**PI 34:2**

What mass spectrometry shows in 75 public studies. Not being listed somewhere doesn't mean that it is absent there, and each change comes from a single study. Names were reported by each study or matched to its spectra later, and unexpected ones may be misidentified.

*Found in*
• blood plasma (Homo sapiens)	12 studies
• liver (Mus musculus)	5 studies
• blood serum (Homo sapiens)	4 studies
• blood serum (Mus musculus)	4 studies
• head (Drosophila melanogaster)	3 studies
• kidney (Mus musculus)	3 studies
• blood plasma (Mus musculus)	3 studies
• sciatic nerve (Mus musculus)	3 studies
• liver (Homo sapiens)	2 studies
• brain (Mus musculus)	2 studies
• skeletal muscle (Mus musculus)	2 studies
• blood plasma (Rattus norvegicus)	2 studies
• cultured cells (Trypanosoma brucei brucei)	2 studies
• eggs (Aedes albopictus)	1 study
• bulb (Allium sativum)	1 study
• aerial parts (Arabidopsis thaliana)	1 study
• shoot (Arabidopsis thaliana)	1 study
• leaf (Arabidopsis thaliana)	1 study
• root (Arabidopsis thaliana)	1 study
• duodenum (Canis lupus familiaris)	1 study
• ileum (Canis lupus familiaris)	1 study
• blood plasma (Canis lupus familiaris)	1 study
• cultured cells (Cryptococcus neoformans)	1 study
• fruit (Fragaria x ananassa)	1 study
• HEK293 cells (Homo sapiens)	1 study
• MDA-MB-468 cells (Homo sapiens)	1 study
• urine (Homo sapiens)	1 study
• white adipose tissue (Homo sapiens)	1 study
• Huh7 cells (Homo sapiens)	1 study
• Huh-7 Lok cells (Homo sapiens)	1 study
• GSC 8-11 cells (Homo sapiens)	1 study
• pancreatic cyst fluid (Homo sapiens)	1 study
• skeletal muscle (Homo sapiens)	1 study
• muscle (Homo sapiens)	1 study
• BT-549 cells (Homo sapiens)	1 study
• 22Rv1 cells (Homo sapiens)	1 study
• BE(1)N cells (Homo sapiens)	1 study
• BE(2) cells (Homo sapiens)	1 study
• CHLA-122 cells (Homo sapiens)	1 study
• CHLA-136 cells (Homo sapiens)	1 study
• CHLA-15 cells (Homo sapiens)	1 study
• CHLA-20 cells (Homo sapiens)	1 study
• COG-N-144 cells (Homo sapiens)	1 study
• COG-N-145 cells (Homo sapiens)	1 study
• hepatocytes (Homo sapiens)	1 study
• umbilical cord blood plasma (Homo sapiens)	1 study
• cord blood plasma (Homo sapiens)	1 study
• brain organoids (Homo sapiens)	1 study
• stool (Homo sapiens)	1 study
• A549-ACE2 cells (Homo sapiens)	1 study
• leaf (Lactuca sativa)	1 study
• fruit (Malus domestica)	1 study
• C2C12 cells (Mus musculus)	1 study
• adrenal gland (Mus musculus)	1 study
• brown adipose tissue (Mus musculus)	1 study
• ear skin (Mus musculus)	1 study
• small intestine (Mus musculus)	1 study
• testis (Mus musculus)	1 study
• retina (Mus musculus)	1 study
• dorsal root ganglion (Mus musculus)	1 study
• cerebral cortex (Mus musculus)	1 study
• white adipose tissue (Mus musculus)	1 study
• cortical neurons (Mus musculus)	1 study
• activated B cells (Mus musculus)	1 study
• CH12 cells (Mus musculus)	1 study
• lung airways (Mus musculus)	1 study
• heart (Mus musculus)	1 study
• spinal cord (Mus musculus)	1 study
• Neuro2A cells (Mus musculus)	1 study
• embryonic cerebral cortex (Mus musculus)	1 study
• embryonic brain hemisphere (Mus musculus)	1 study
• feces (Mus musculus)	1 study
• leaf (Ocimum basilicum)	1 study
• aerial parts (Oryza sativa)	1 study
• distal colon (Rattus norvegicus)	1 study
• colon (Rattus norvegicus)	1 study
• intestinal neoplasm (Rattus norvegicus)	1 study
• blood serum (Rattus norvegicus)	1 study
• kidney (Rattus norvegicus)	1 study
• lung (Rattus norvegicus)	1 study
• liver (Rattus norvegicus)	1 study
• fruit (Solanum lycopersicum)	1 study
• aerial parts (Solanum melongena)	1 study

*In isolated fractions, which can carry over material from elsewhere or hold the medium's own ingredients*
• corpus luteum, lipid droplets (Bos taurus)	1 study
• skeletal muscle, mitochondria (Mus musculus)	1 study
• gastrocnemius muscle, mitochondria (Rattus norvegicus)	1 study

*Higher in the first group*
• enteral nutrition diet vs omnivore diet, day 5, in blood plasma of healthy adult volunteers: 2× (n=9)
• isoproterenol-induced myocardial ischemia vs control, in plasma of male Sprague-Dawley rats: 2.5× (n=6)
• Fads2 knockout vs wild type, in brain of 8-10 week old male C57BL/6J mice: 3.4× (n=3)
• Fads2 knockout vs wild type, in brown adipose tissue of 8-10 week old male C57BL/6J mice: 3.2× (n=3)
• Fads2 knockout vs wild type, in ear skin of 8-10 week old male C57BL/6J mice: 1.6× (n=3)
• Fads2 knockout vs wild type, in eye of 8-10 week old male C57BL/6J mice: 1.7× (n=3)
• Fads2 knockout vs wild type, in kidney of 8-10 week old male C57BL/6J mice: 1.9× (n=3)
• Fads2 knockout vs wild type, in skeletal muscle of 8-10 week old male C57BL/6J mice: 1.7× (n=3)
• Fads2 knockout vs wild type, in testis of 8-10 week old male C57BL/6J mice: 5.9× (n=3)

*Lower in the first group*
• prednisolone (3 days) vs before treatment, in blood plasma of fasted adult Beagle dogs in the prednisolone study: 2× (n=8)
• high-fat diet vs chow diet, both with plain water, in serum of adult male C57BL/6 mice: 2.2× (n=11)
• E. lenta AB12n2 colonization vs germ-free, in serum of gnotobiotic male C57BL/6J mice: 2.2× (n=4)
• Cre-positive (Myrf loss) vs Cre-negative, 18 weeks after tamoxifen, in brain of Plp1-iCKO-Myrf mice: 2.7× (n=6)
• PTEN and TP53 knockout vs wild type, both 1 month old, in human iPSC-derived brain organoids: 1.7× (n=5)
• esophageal adenocarcinoma vs healthy normal esophagus, in esophageal biopsy tissue from patients: 1.8× (n=10)
• ginseng total secondary saponins (200 mg/kg, 4 weeks) vs untreated, in myocardial ischemia model, in heart of male Sprague-Dawley rats: 3.5× (n=6)
• 370 µM homocysteine for 24 h vs 100 µM methionine at 0 h, in human MDA-MB-468 breast cancer cells: 3.1× (n=4)
• 370 µM homocysteine for 48 h vs 100 µM methionine at 0 h, in human MDA-MB-468 breast cancer cells: 3.5× (n=4)

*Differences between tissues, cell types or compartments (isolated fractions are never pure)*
• cord blood vs first trimester maternal plasma, in Homo sapiens: 2.7× lower (n=44)
• white adipose tissue vs liver, in Mus musculus: 22× higher (n=3)